## Bos taurus RTCB, RNA-splicing ligase RtcB homolog

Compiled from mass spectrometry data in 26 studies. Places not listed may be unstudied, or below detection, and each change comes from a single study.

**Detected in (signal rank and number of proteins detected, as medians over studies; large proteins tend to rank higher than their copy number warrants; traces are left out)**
  arcuate nucleus: rank 290 of 4300 (1 study)
  myoblasts: rank 360 of 4800 (1 study)
  anterior pituitary: rank 330 of 3800 (1 study)
  8-12 cell embryo: rank 220 of 1600 (1 study)
  rumen epithelium: rank 300 of 3000 (1 study)
  MDBK cells: rank 330 of 3100 (1 study)
  MDBK cells (Bos taurus with Caprine alphaherpesvirus 1): rank 340 of 3100 (1 study)
  granulosa cells: rank 430 of 4100 (1 study)
  testis: rank 450 of 4400 (1 study)
  4-6 cell embryo: rank 280 of 1600 (1 study)
  blastocyst: rank 390 of 2200 (2 studies, 300 to 480)
  kidney: rank 630 of 5200 (1 study)
  peripheral blood lymphocytes: rank 430 of 1900 (1 study)
  skeletal muscle: rank 360 of 940 (1 study)
  liver: rank 380 of 720 (1 study)
  oocytes: rank 410 of 840 (1 study)
  cumulus cells: rank 680 of 2100 (1 study)
  submandibular gland: rank 840 of 3100 (1 study)
  endometrial epithelial cells: rank 620 of 1700 (1 study)
  corpus luteum: rank 660 of 1700 (1 study)
  soft palate epithelial cells (Bos taurus with Foot-and-mouth disease virus): rank 890 of 2400 (1 study)
  embryo: rank 740 of 1700 (1 study)
  milk somatic cells: rank 950 of 1500 (1 study)
  sperm: rank 1500 of 2500 (1 study)

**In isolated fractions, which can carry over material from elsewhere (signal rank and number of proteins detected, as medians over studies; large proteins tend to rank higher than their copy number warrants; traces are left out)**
  endometrium, decellularized extracellular matrix: rank 160 of 1900 (1 study)
  oviduct, decellularized extracellular matrix: rank 250 of 2500 (1 study)
  lens cortex, insoluble fraction: rank 180 of 1200 (1 study)
  uterine fluid, extracellular vesicles: rank 190 of 1200 (1 study)
  ovarian medulla, decellularized extracellular matrix: rank 270 of 2200 (1 study)
  ovarian cortex, decellularized extracellular matrix: rank 250 of 1900 (1 study)
  heart, mitochondria: rank 1000 of 3500 (1 study)

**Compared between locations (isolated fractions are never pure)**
  insoluble fraction of lens cortex fiber cells from bovine lenses | outer cortex region 2 vs inner cortex | 6.4-fold higher (n=4)